**DG 30:6**

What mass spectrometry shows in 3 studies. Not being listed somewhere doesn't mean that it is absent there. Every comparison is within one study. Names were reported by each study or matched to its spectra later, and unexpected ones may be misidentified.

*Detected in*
liver (Mus musculus) [1 study]
kidney (Mus musculus) [1 study]

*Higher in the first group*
human HCT 116 colon carcinoma cells; outer layer of 3D spheroid vs 2D monolayer: 1.5-fold (n=4)